# Protein content of human MiaPaCa-2 pancreatic cancer cells treated with vehicle or a pan-KRAS degrader (1 to 409 of 6955)

MiaPaCa-2 is a human pancreatic carcinoma cell line that carries an oncogenic KRAS mutation. The cells were treated for 8 hours with either DMSO vehicle or a small-molecule degrader at 100 nM, then lysed whole for proteome profiling. The degrader is designed to recruit cellular degradation machinery to KRAS and eliminate the protein across several mutant alleles. Here all conditions are pooled to describe what the cells contain overall.

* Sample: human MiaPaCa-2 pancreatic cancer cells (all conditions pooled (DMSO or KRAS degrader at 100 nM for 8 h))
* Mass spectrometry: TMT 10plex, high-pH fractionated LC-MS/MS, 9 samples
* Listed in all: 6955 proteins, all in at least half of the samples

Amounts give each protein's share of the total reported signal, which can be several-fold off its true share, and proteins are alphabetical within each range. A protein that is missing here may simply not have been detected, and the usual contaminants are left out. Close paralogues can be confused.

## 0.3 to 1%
* ACTB – Actin, cytoplasmic 1 [P60709]
* AHNAK – Neuroblast differentiation-associated protein AHNAK [Q09666]
* DYNC1H1 – Cytoplasmic dynein 1 heavy chain 1 [Q14204]
* EEF1A1/EEF1A1P5 – Elongation factor 1-alpha 1 [P68104]
* ENO1 – Alpha-enolase [P06733]
* GAPDH – Glyceraldehyde-3-phosphate dehydrogenase [P04406]
* HSP90AB1 – Heat shock protein HSP 90-beta [P08238]
* HSPA8 – Heat shock cognate 71 kDa protein [P11142]
* MYH9 – Myosin-9 [P35579]
* PKM – Pyruvate kinase PKM [P14618]
* PRKDC – DNA-dependent protein kinase catalytic subunit [P78527]
* VIM – Vimentin [P08670]

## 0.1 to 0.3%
* AARS1 – Alanine--tRNA ligase, cytoplasmic [P49588]
* ACLY – ATP-citrate synthase [P53396]
* ACTN4 – Alpha-actinin-4 [O43707]
* AHCY – Adenosylhomocysteinase [P23526]
* AHNAK2 – Protein AHNAK2 [Q8IVF2]
* ALDH1A1 – Aldehyde dehydrogenase 1A1 [P00352]
* ALDH7A1 – Alpha-aminoadipic semialdehyde dehydrogenase [P49419]
* ALDOA – Fructose-bisphosphate aldolase A [P04075]
* ANXA1 – Annexin A1 [P04083]
* ANXA2/ANXA2P2 – Annexin A2 [P07355]
* ANXA6 – Annexin A6 [P08133]
* ATP5F1A – ATP synthase F(1) complex subunit alpha, mitochondrial [P25705]
* ATP5F1B – ATP synthase F(1) complex subunit beta, mitochondrial [P06576]
* CALR – Calreticulin [P27797]
* CANX – Calnexin [P27824]
* CCT3 – T-complex protein 1 subunit gamma [P49368]
* CCT5 – T-complex protein 1 subunit epsilon [P48643]
* CCT8 – T-complex protein 1 subunit theta [P50990]
* CLTC – Clathrin heavy chain 1 [Q00610]
* DDX5 – Probable ATP-dependent RNA helicase DDX5 [P17844]
* DHX9 – ATP-dependent RNA helicase A [Q08211]
* DOCK11 – Dedicator of cytokinesis protein 11 [Q5JSL3]
* DST – Dystonin [Q03001]
* EEF2 – Elongation factor 2 [P13639]
* EIF3A – Eukaryotic translation initiation factor 3 subunit A [Q14152]
* EPRS1 – Bifunctional glutamate/proline--tRNA ligase [P07814]
* FASN – Fatty acid synthase [P49327]
* FLNA – Filamin-A [P21333]
* FLNB – Filamin-B [O75369]
* GCN1 – Stalled ribosome sensor GCN1 [Q92616]
* GDI2 – Rab GDP dissociation inhibitor beta [P50395]
* GPI – Glucose-6-phosphate isomerase [P06744]
* GTF2I – General transcription factor II-I [P78347]
* H2BC14 – Histone H2B type 1-M [Q99879]
* HDLBP – Vigilin [Q00341]
* HMGB1/HMGB1P1 – High mobility group protein B1 [P09429]
* HNRNPA2B1 – Heterogeneous nuclear ribonucleoproteins A2/B1 [P22626]
* HNRNPM – Heterogeneous nuclear ribonucleoprotein M [P52272]
* HNRNPU – Heterogeneous nuclear ribonucleoprotein U [Q00839]
* HSP90AA1 – Heat shock protein HSP 90-alpha [P07900]
* HSP90B1 – Endoplasmin [P14625]
* HSPA4 – Heat shock 70 kDa protein 4 [P34932]
* HSPA5 – Endoplasmic reticulum chaperone BiP [P11021]
* HSPA9 – Stress-70 protein, mitochondrial [P38646]
* HSPD1 – 60 kDa heat shock protein, mitochondrial [P10809]
* HSPH1 – Heat shock protein 105 kDa [Q92598]
* IQGAP1 – Ras GTPase-activating-like protein IQGAP1 [P46940]
* KRT18 – Keratin, type I cytoskeletal 18 [P05783]
* KTN1 – Kinectin [Q86UP2]
* LMNA – Prelamin-A/C [P02545]
* LMNB1 – Lamin-B1 [P20700]
* LRPPRC – Leucine-rich PPR motif-containing protein, mitochondrial [P42704]
* MAP4 – Microtubule-associated protein 4 [P27816]
* MDH2 – Malate dehydrogenase, mitochondrial [P40926]
* MKI67 – Proliferation marker protein Ki-67 [P46013]
* MSN – Moesin [P26038]
* MYH10 – Myosin-10 [P35580]
* MYOF – Myoferlin [Q9NZM1]
* NCL – Nucleolin [P19338]
* NME2 – Nucleoside diphosphate kinase B [P22392]
* PARP1 – Poly [ADP-ribose] polymerase 1 [P09874]
* PDIA4 – Protein disulfide-isomerase A4 [P13667]
* PFN1 – Profilin-1 [P07737]
* PGAM1 – Phosphoglycerate mutase 1 [P18669]
* PGK1 – Phosphoglycerate kinase 1 [P00558]
* PLEC – Plectin [Q15149]
* PPIA – Peptidyl-prolyl cis-trans isomerase A [P62937]
* PRDX1 – Peroxiredoxin-1 [Q06830]
* PRPF8 – Pre-mRNA-processing-splicing factor 8 [Q6P2Q9]
* PYGB – Glycogen phosphorylase, brain form [P11216]
* RANBP2 – E3 SUMO-protein ligase RanBP2 [P49792]
* RPL3 – Large ribosomal subunit protein uL3 [P39023]
* RPL4 – Large ribosomal subunit protein uL4 [P36578]
* RPL5 – Large ribosomal subunit protein uL18 [P46777]
* RRBP1 – Ribosome-binding protein 1 [Q9P2E9]
* SNRNP200 – U5 small nuclear ribonucleoprotein 200 kDa helicase [O75643]
* SPTAN1 – Spectrin alpha chain, non-erythrocytic 1 [Q13813]
* SPTBN1 – Spectrin beta chain, non-erythrocytic 1 [Q01082]
* STIP1 – Stress-induced-phosphoprotein 1 [P31948]
* TFRC – Transferrin receptor protein 1 [P02786]
* TKT – Transketolase [P29401]
* TLN1 – Talin-1 [Q9Y490]
* TOP2A – DNA topoisomerase 2-alpha [P11388]
* TPI1 – Triosephosphate isomerase [P60174]
* TPR – Nucleoprotein TPR [P12270]
* TUBB2A – Tubulin beta-2A chain [Q13885]
* UBR4 – E3 ubiquitin-protein ligase UBR4 [Q5T4S7]
* VCL – Vinculin [P18206]
* VCP – Transitional endoplasmic reticulum ATPase [P55072]
* WARS1 – Tryptophan--tRNA ligase, cytoplasmic [P23381]
* XRCC6 – X-ray repair cross-complementing protein 6 [P12956]
* YWHAE – 14-3-3 protein epsilon [P62258]
* YWHAZ – 14-3-3 protein zeta/delta [P63104]

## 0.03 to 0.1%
* ACAA2 – 3-ketoacyl-CoA thiolase, mitochondrial [P42765]
* ACACA – Acetyl-CoA carboxylase 1 [Q13085]
* ACADVL – Very long-chain specific acyl-CoA dehydrogenase, mitochondrial [P49748]
* ACAT1 – Acetyl-CoA acetyltransferase, mitochondrial [P24752]
* ACO2 – Aconitate hydratase, mitochondrial [Q99798]
* ACTN1 – Alpha-actinin-1 [P12814]
* ACTR2 – Actin-related protein 2 [P61160]
* ACTR3 – Actin-related protein 3 [P61158]
* ADAR – Double-stranded RNA-specific adenosine deaminase [P55265]
* AFG3L2 – Mitochondrial inner membrane m-AAA protease component AFG3L2 [Q9Y4W6]
* ANK1 – Ankyrin-1 [P16157]
* ANLN – Anillin [Q9NQW6]
* AP2A1 – AP-2 complex subunit alpha-1 [O95782]
* AP2B1 – AP-2 complex subunit beta [P63010]
* ATIC – Bifunctional purine biosynthesis protein ATIC [P31939]
* ATP1A1 – Sodium/potassium-transporting ATPase subunit alpha-1 [P05023]
* ATP2A2 – Sarcoplasmic/endoplasmic reticulum calcium ATPase 2 [P16615]
* ATXN2L – Ataxin-2-like protein [Q8WWM7]
* BAZ1B – Tyrosine-protein kinase BAZ1B [Q9UIG0]
* BCAP31 – B-cell receptor-associated protein 31 [P51572]
* BCLAF1 – Bcl-2-associated transcription factor 1 [Q9NYF8]
* C1QBP – Complement component 1 Q subcomponent-binding protein, mitochondrial [Q07021]
* CAD – Multifunctional protein CAD [P27708]
* CALM3/CALM2/CALM1 – Calmodulin-3 [P0DP25]
* CAND1 – Cullin-associated NEDD8-dissociated protein 1 [Q86VP6]
* CAPN2 – Calpain-2 catalytic subunit [P17655]
* CAPZB – F-actin-capping protein subunit beta [P47756]
* CCAR2 – Cell cycle and apoptosis regulator protein 2 [Q8N163]
* CCT2 – T-complex protein 1 subunit beta [P78371]
* CCT4 – T-complex protein 1 subunit delta [P50991]
* CCT6A – T-complex protein 1 subunit zeta [P40227]
* CCT7 – T-complex protein 1 subunit eta [Q99832]
* CD44 – CD44 antigen [P16070]
* CDC37 – Hsp90 co-chaperone Cdc37 [Q16543]
* CFL1 – Cofilin-1 [P23528]
* CHD4 – Chromodomain-helicase-DNA-binding protein 4 [Q14839]
* CKAP5 – Cytoskeleton-associated protein 5 [Q14008]
* CLIC1 – Chloride intracellular channel protein 1 [O00299]
* CLIP1 – CAP-Gly domain-containing linker protein 1 [P30622]
* CLUH – Clustered mitochondria protein homolog [O75153]
* COPA – Coatomer subunit alpha [P53621]
* COPB1 – Coatomer subunit beta [P53618]
* COPB2 – Coatomer subunit beta' [P35606]
* CORO1C – Coronin-1C [Q9ULV4]
* CSE1L – Exportin-2 [P55060]
* CTTN – Src substrate cortactin [Q14247]
* CUL1 – Cullin-1 [Q13616]
* DARS1 – Aspartate--tRNA ligase, cytoplasmic [P14868]
* DBI – Acyl-CoA-binding protein [P07108]
* DCTN1 – Dynactin subunit 1 [Q14203]
* DDB1 – DNA damage-binding protein 1 [Q16531]
* DDX1 – ATP-dependent RNA helicase DDX1 [Q92499]
* DDX18 – ATP-dependent RNA helicase DDX18 [Q9NVP1]
* DDX21 – Nucleolar RNA helicase 2 [Q9NR30]
* DDX39B – Spliceosome RNA helicase DDX39B [Q13838]
* DDX3X/DDX3Y – ATP-dependent RNA helicase DDX3X [O00571]
* DDX46 – Probable ATP-dependent RNA helicase DDX46 [Q7L014]
* DHX15 – ATP-dependent RNA helicase DHX15 [O43143]
* DIAPH1 – Protein diaphanous homolog 1 [O60610]
* DNAJC13 – DnaJ homolog subfamily C member 13 [O75165]
* DNMT1 – DNA (cytosine-5)-methyltransferase 1 [P26358]
* DPYSL2 – Dihydropyrimidinase-related protein 2 [Q16555]
* ECHS1 – Enoyl-CoA hydratase, mitochondrial [P30084]
* ECPAS – Proteasome adapter and scaffold protein ECM29 [Q5VYK3]
* EEA1 – Early endosome antigen 1 [Q15075]
* EEF1G – Elongation factor 1-gamma [P26641]
* EFTUD2 – 116 kDa U5 small nuclear ribonucleoprotein component [Q15029]
* EIF2S1 – Eukaryotic translation initiation factor 2 subunit 1 [P05198]
* EIF2S3/EIF2S3B – Eukaryotic translation initiation factor 2 subunit 3 [P41091]
* EIF3B – Eukaryotic translation initiation factor 3 subunit B [P55884]
* EIF3C/EIF3CL – Eukaryotic translation initiation factor 3 subunit C [Q99613]
* EIF4A1 – Eukaryotic initiation factor 4A-I [P60842]
* EIF4A3 – Eukaryotic initiation factor 4A-III [P38919]
* EIF5A/EIF5AL1 – Eukaryotic translation initiation factor 5A-1 [P63241]
* EIF5B – Eukaryotic translation initiation factor 5B [O60841]
* EZR – Ezrin [P15311]
* FARSB – Phenylalanine--tRNA ligase beta subunit [Q9NSD9]
* FH – Fumarate hydratase, mitochondrial [P07954]
* FKBP4 – Peptidyl-prolyl cis-trans isomerase FKBP4 [Q02790]
* FLII – Protein flightless-1 homolog [Q13045]
* FUBP1 – Far upstream element-binding protein 1 [Q96AE4]
* FUBP3 – Far upstream element-binding protein 3 [Q96I24]
* FUS – RNA-binding protein FUS [P35637]
* GANAB – Neutral alpha-glucosidase AB [Q14697]
* GARS1 – Glycine--tRNA ligase [P41250]
* GART – Trifunctional purine biosynthetic protein adenosine-3 [P22102]
* GEMIN5 – Gem-associated protein 5 [Q8TEQ6]
* GLOD4 – Glyoxalase domain-containing protein 4 [Q9HC38]
* GLUD1/GLUD2 – Glutamate dehydrogenase 1, mitochondrial [P00367]
* GMPS – GMP synthase [glutamine-hydrolyzing] [P49915]
* GOLGB1 – Golgin subfamily B member 1 [Q14789]
* GOT2 – Aspartate aminotransferase, mitochondrial [P00505]
* GSN – Gelsolin [P06396]
* GSPT1 – Eukaryotic peptide chain release factor GTP-binding subunit ERF3A [P15170]
* GSTP1 – Glutathione S-transferase P [P09211]
* GTPBP4 – GTP-binding protein 4 [Q9BZE4]
* H1-4 – Histone H1.4 [P10412]
* H4C1 – Histone H4 [P62805]
* HADHA – Trifunctional enzyme subunit alpha, mitochondrial [P40939]
* HADHB – Trifunctional enzyme subunit beta, mitochondrial [P55084]
* HCFC1 – Host cell factor 1 [P51610]
* HDGF – Hepatoma-derived growth factor [P51858]
* HEATR1 – HEAT repeat-containing protein 1 [Q9H583]
* HK1 – Hexokinase-1 [P19367]
* HMGB2 – High mobility group protein B2 [P26583]
* HNRNPA1 – Heterogeneous nuclear ribonucleoprotein A1 [P09651]
* HNRNPA3 – Heterogeneous nuclear ribonucleoprotein A3 [P51991]
* HNRNPAB – Heterogeneous nuclear ribonucleoprotein A/B [Q99729]
* HNRNPC – Heterogeneous nuclear ribonucleoproteins C1/C2 [P07910]
* HNRNPD – Heterogeneous nuclear ribonucleoprotein D0 [Q14103]
* HNRNPH1 – Heterogeneous nuclear ribonucleoprotein H [P31943]
* HNRNPL – Heterogeneous nuclear ribonucleoprotein L [P14866]
* HNRNPUL1 – Heterogeneous nuclear ribonucleoprotein U-like protein 1 [Q9BUJ2]
* HSPA1B/HSPA1A – Heat shock 70 kDa protein 1B [P0DMV9]
* HSPB1 – Heat shock protein beta-1 [P04792]
* HSPE1 – 10 kDa heat shock protein, mitochondrial [P61604]
* HUWE1 – E3 ubiquitin-protein ligase HUWE1 [Q7Z6Z7]
* HYOU1 – Hypoxia up-regulated protein 1 [Q9Y4L1]
* IARS1 – Isoleucine--tRNA ligase, cytoplasmic [P41252]
* IARS2 – Isoleucine--tRNA ligase, mitochondrial [Q9NSE4]
* IDH1 – Isocitrate dehydrogenase [NADP] cytoplasmic [O75874]
* IDH2 – Isocitrate dehydrogenase [NADP], mitochondrial [P48735]
* IGF2BP3 – Insulin-like growth factor 2 mRNA-binding protein 3 [O00425]
* IGF2R – Cation-independent mannose-6-phosphate receptor [P11717]
* ILF3 – Interleukin enhancer-binding factor 3 [Q12906]
* IMMT – MICOS complex subunit MIC60 [Q16891]
* IPO5 – Importin-5 [O00410]
* ITGB1 – Integrin beta-1 [P05556]
* KARS1 – Lysine--tRNA ligase [Q15046]
* KHSRP – Far upstream element-binding protein 2 [Q92945]
* KIF4A – Chromosome-associated kinesin KIF4A [O95239]
* KIF5B – Kinesin-1 heavy chain [P33176]
* KPNB1 – Importin subunit beta-1 [Q14974]
* LARS1 – Leucine--tRNA ligase, cytoplasmic [Q9P2J5]
* LDHA – L-lactate dehydrogenase A chain [P00338]
* LGALS1 – Galectin-1 [P09382]
* LMNB2 – Lamin-B2 [Q03252]
* LONP1 – Lon protease homolog, mitochondrial [P36776]
* LTA4H – Leukotriene A-4 hydrolase [P09960]
* MATR3 – Matrin-3 [P43243]
* MCM2 – DNA replication licensing factor MCM2 [P49736]
* MCM3 – DNA replication licensing factor MCM3 [P25205]
* MCM4 – DNA replication licensing factor MCM4 [P33991]
* MCM5 – DNA replication licensing factor MCM5 [P33992]
* MCM6 – DNA replication licensing factor MCM6 [Q14566]
* MCM7 – DNA replication licensing factor MCM7 [P33993]
* MDH1 – Malate dehydrogenase, cytoplasmic [P40925]
* MDN1 – Midasin [Q9NU22]
* MSH2 – DNA mismatch repair protein Msh2 [P43246]
* MSH6 – DNA mismatch repair protein Msh6 [P52701]
* MTHFD1 – C-1-tetrahydrofolate synthase, cytoplasmic [P11586]
* MTREX – Exosome RNA helicase MTR4 [P42285]
* MVP – Major vault protein [Q14764]
* MYBBP1A – Myb-binding protein 1A [Q9BQG0]
* MYO18A – Unconventional myosin-XVIIIa [Q92614]
* MYO1C – Unconventional myosin-Ic [O00159]
* MYO6 – Unconventional myosin-VI [Q9UM54]
* NAA15 – N-alpha-acetyltransferase 15, NatA auxiliary subunit [Q9BXJ9]
* NAMPT – Nicotinamide phosphoribosyltransferase [P43490]
* NARS1 – Asparagine--tRNA ligase, cytoplasmic [O43776]
* NASP – Nuclear autoantigenic sperm protein [P49321]
* NAT10 – RNA cytidine acetyltransferase [Q9H0A0]
* NCAPD2 – Condensin complex subunit 1 [Q15021]
* NOLC1 – Nucleolar and coiled-body phosphoprotein 1 [Q14978]
* NONO – Non-POU domain-containing octamer-binding protein [Q15233]
* NOP2 – 28S rRNA (cytosine(4447)-C(5))-methyltransferase [P46087]
* NOP56 – Nucleolar protein 56 [O00567]
* NPEPPS – Puromycin-sensitive aminopeptidase [P55786]
* NQO1 – NAD(P)H dehydrogenase [quinone] 1 [P15559]
* NSF – Vesicle-fusing ATPase [P46459]
* NSUN2 – RNA cytosine C(5)-methyltransferase NSUN2 [Q08J23]
* NUDC – Nuclear migration protein nudC [Q9Y266]
* NUP205 – Nuclear pore complex protein Nup205 [Q92621]
* NUP214 – Nuclear pore complex protein Nup214 [P35658]
* NUP93 – Nuclear pore complex protein Nup93 [Q8N1F7]
* OGDH – 2-oxoglutarate dehydrogenase complex component E1 [Q02218]
* OLA1 – Obg-like ATPase 1 [Q9NTK5]
* OPA1 – Dynamin-like GTPase OPA1, mitochondrial [O60313]
* P4HB – Protein disulfide-isomerase [P07237]
* PA2G4 – Proliferation-associated protein 2G4 [Q9UQ80]
* PABPC1 – Polyadenylate-binding protein 1 [P11940]
* PAICS – Bifunctional phosphoribosylaminoimidazole carboxylase/phosphoribosylaminoimidazole succinocarboxamide synthetase [P22234]
* PAK2 – Serine/threonine-protein kinase PAK 2 [Q13177]
* PARK7 – Parkinson disease protein 7 [Q99497]
* PCBP1 – Poly(rC)-binding protein 1 [Q15365]
* PCNA – Proliferating cell nuclear antigen [P12004]
* PDCD11 – Protein RRP5 homolog [Q14690]
* PDIA3 – Protein disulfide-isomerase A3 [P30101]
* PFKP – ATP-dependent 6-phosphofructokinase, platelet type [Q01813]
* PGD – 6-phosphogluconate dehydrogenase, decarboxylating [P52209]
* PHB2 – Prohibitin-2 [Q99623]
* PITRM1 – Presequence protease, mitochondrial [Q5JRX3]
* PLIN3 – Perilipin-3 [O60664]
* PLS3 – Plastin-3 [P13797]
* POLR2A – DNA-directed RNA polymerase II subunit RPB1 [P24928]
* POR – NADPH--cytochrome P450 reductase [P16435]
* PPA1 – Inorganic pyrophosphatase [Q15181]
* PPIB – Peptidyl-prolyl cis-trans isomerase B [P23284]
* PPP2R1A – Serine/threonine-protein phosphatase 2A 65 kDa regulatory subunit A alpha isoform [P30153]
* PRDX6 – Peroxiredoxin-6 [P30041]
* PRMT1 – Protein arginine N-methyltransferase 1 [Q99873]
* PRPF40A – Pre-mRNA-processing factor 40 homolog A [O75400]
* PRPF6 – Pre-mRNA-processing factor 6 [O94906]
* PRRC2C – Protein PRRC2C [Q9Y520]
* PSMC1 – 26S proteasome regulatory subunit 4 [P62191]
* PSMC2 – 26S proteasome regulatory subunit 7 [P35998]
* PSMC3 – 26S proteasome regulatory subunit 6A [P17980]
* PSMD1 – 26S proteasome non-ATPase regulatory subunit 1 [Q99460]
* PSMD2 – 26S proteasome non-ATPase regulatory subunit 2 [Q13200]
* PSMD3 – 26S proteasome non-ATPase regulatory subunit 3 [O43242]
* PTBP1 – Polypyrimidine tract-binding protein 1 [P26599]
* PYGL – Glycogen phosphorylase, liver form [P06737]
* QARS1 – Glutamine--tRNA ligase [P47897]
* RAB7A – Ras-related protein Rab-7a [P51149]
* RACK1 – Small ribosomal subunit protein RACK1 [P63244]
* RAD50 – DNA repair protein RAD50 [Q92878]
* RAN – GTP-binding nuclear protein Ran [P62826]
* RARS1 – Arginine--tRNA ligase, cytoplasmic [P54136]
* RCC2 – Protein RCC2 [Q9P258]
* RDX – Radixin [P35241]
* RECQL – ATP-dependent DNA helicase Q1 [P46063]
* RNF213 – E3 ubiquitin-protein ligase RNF213 [Q63HN8]
* RPL10A – Large ribosomal subunit protein uL1 [P62906]
* RPL24 – Large ribosomal subunit protein eL24 [P83731]
* RPL7 – Large ribosomal subunit protein uL30 [P18124]
* RPL7A – Large ribosomal subunit protein eL8 [P62424]
* RPN1 – Dolichyl-diphosphooligosaccharide--protein glycosyltransferase subunit 1 [P04843]
* RPS12 – Small ribosomal subunit protein eS12 [P25398]
* RPS19 – Small ribosomal subunit protein eS19 [P39019]
* RPS2 – Small ribosomal subunit protein uS5 [P15880]
* RPS27A – Ubiquitin-ribosomal protein eS31 fusion protein [P62979]
* RPS3 – Small ribosomal subunit protein uS3 [P23396]
* RPS3A – Small ribosomal subunit protein eS1 [P61247]
* RPS4X – Small ribosomal subunit protein eS4, X isoform [P62701]
* RPS6 – Small ribosomal subunit protein eS6 [P62753]
* RPSA – Small ribosomal subunit protein uS2 [P08865]
* RRM1 – Ribonucleoside-diphosphate reductase large subunit [P23921]
* RSL1D1 – Ribosomal L1 domain-containing protein 1 [O76021]
* RUVBL1 – RuvB-like 1 [Q9Y265]
* RUVBL2 – RuvB-like 2 [Q9Y230]
* S100A4 – Protein S100-A4 [P26447]
* SEPTIN9 – Septin-9 [Q9UHD8]
* SERBP1 – SERPINE1 mRNA-binding protein 1 [Q8NC51]
* SERPINB6 – Serpin B6 [P35237]
* SERPINB9 – Serpin B9 [P50453]
* SERPINH1 – Serpin H1 [P50454]
* SF3A1 – Splicing factor 3A subunit 1 [Q15459]
* SF3B1 – Splicing factor 3B subunit 1 [O75533]
* SF3B3 – Splicing factor 3B subunit 3 [Q15393]
* SFPQ – Splicing factor, proline- and glutamine-rich [P23246]
* SLC25A3 – Solute carrier family 25 member 3 [Q00325]
* SLC25A6 – ADP/ATP translocase 3 [P12236]
* SLK – STE20-like serine/threonine-protein kinase [Q9H2G2]
* SMARCA5 – SWI/SNF-related matrix-associated actin-dependent regulator of chromatin subfamily A member 5 [O60264]
* SMC1A – Structural maintenance of chromosomes protein 1A [Q14683]
* SMC2 – Structural maintenance of chromosomes protein 2 [O95347]
* SMC3 – Structural maintenance of chromosomes protein 3 [Q9UQE7]
* SMC4 – Structural maintenance of chromosomes protein 4 [Q9NTJ3]
* SMCHD1 – Structural maintenance of chromosomes flexible hinge domain-containing protein 1 [A6NHR9]
* SND1 – Staphylococcal nuclease domain-containing protein 1 [Q7KZF4]
* SON – Protein SON [P18583]
* SPAG9 – C-Jun-amino-terminal kinase-interacting protein 4 [O60271]
* SRRT – Serrate RNA effector molecule homolog [Q9BXP5]
* SSB – Lupus La protein [P05455]
* SSRP1 – FACT complex subunit SSRP1 [Q08945]
* ST13/ST13P5 – Hsc70-interacting protein [P50502]
* STRAP – Serine-threonine kinase receptor-associated protein [Q9Y3F4]
* SUPT16H – FACT complex subunit SPT16 [Q9Y5B9]
* SUPT6H – Transcription elongation factor SPT6 [Q7KZ85]
* SYNCRIP – Heterogeneous nuclear ribonucleoprotein Q [O60506]
* SYNE2 – Nesprin-2 [Q8WXH0]
* TAGLN2 – Transgelin-2 [P37802]
* TALDO1 – Transaldolase [P37837]
* TARS1 – Threonine--tRNA ligase 1, cytoplasmic [P26639]
* TCERG1 – Transcription elongation regulator 1 [O14776]
* TCOF1 – Treacle protein [Q13428]
* TCP1 – T-complex protein 1 subunit alpha [P17987]
* THRAP3 – Thyroid hormone receptor-associated protein 3 [Q9Y2W1]
* TMSB4X – Thymosin beta-4 [P62328]
* TNPO1 – Transportin-1 [Q92973]
* TOMM70 – Mitochondrial import receptor subunit TOM70 [O94826]
* TOP1 – DNA topoisomerase 1 [P11387]
* TPM2 – Tropomyosin beta chain [P07951]
* TPP2 – Tripeptidyl-peptidase 2 [P29144]
* TRAP1 – Heat shock protein 75 kDa, mitochondrial [Q12931]
* TRIM28 – Transcription intermediary factor 1-beta [Q13263]
* TRIP12 – E3 ubiquitin-protein ligase TRIP12 [Q14669]
* TUBB – Tubulin beta chain [P07437]
* TUBB4B – Tubulin beta-4B chain [P68371]
* TUFM – Elongation factor Tu, mitochondrial [P49411]
* UAP1 – UDP-N-acetylhexosamine pyrophosphorylase [Q16222]
* UBA2 – SUMO-activating enzyme subunit 2 [Q9UBT2]
* UGGT1 – UDP-glucose:glycoprotein glucosyltransferase 1 [Q9NYU2]
* UPF1 – Regulator of nonsense transcripts 1 [Q92900]
* USP14 – Ubiquitin carboxyl-terminal hydrolase 14 [P54578]
* USP5 – Ubiquitin carboxyl-terminal hydrolase 5 [P45974]
* VDAC1 – Non-selective voltage-gated ion channel VDAC1 [P21796]
* VDAC2 – Non-selective voltage-gated ion channel VDAC2 [P45880]
* WDR1 – WD repeat-containing protein 1 [O75083]
* XPO1 – Exportin-1 [O14980]
* XRCC5 – X-ray repair cross-complementing protein 5 [P13010]
* YARS1 – Tyrosine--tRNA ligase, cytoplasmic [P54577]
* YWHAG – 14-3-3 protein gamma [P61981]
* YWHAQ – 14-3-3 protein theta [P27348]

Cytoskeletal proteins such as vimentin, actin, filamins and plectin lead the list, together with glycolytic enzymes (GAPDH, pyruvate kinase, alpha-enolase) and chaperones of the HSP90 and HSP70 families. Very large proteins such as AHNAK, cytoplasmic dynein heavy chain and DNA-PKcs rank near the top, likely helped by their many detectable peptides. The high vimentin level fits the partly mesenchymal character of this line, which also expresses the epithelial keratin KRT18. Values are each protein's share of the total measured signal, not absolute amounts.